# Clcn4, H(+)/Cl(-) exchange transporter 4, Rattus norvegicus

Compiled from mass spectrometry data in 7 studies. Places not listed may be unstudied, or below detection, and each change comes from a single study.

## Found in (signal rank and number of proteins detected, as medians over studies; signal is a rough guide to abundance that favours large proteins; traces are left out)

* lateral septum [rank 2100 of 3800 (1 study)]
* hippocampus [rank 3400 of 8000 (3 studies, 3200 to 4000)]
* cerebellum molecular layer [rank 3400 of 5100 (1 study)]

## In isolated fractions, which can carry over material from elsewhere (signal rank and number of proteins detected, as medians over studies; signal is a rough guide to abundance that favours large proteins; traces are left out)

* brain, synaptic vesicles [rank 820 of 3200 (1 study)]

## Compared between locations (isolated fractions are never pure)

* Rattus norvegicus brain | synaptic vesicle fraction vs synaptosome fraction | 7.9-fold higher (n=3)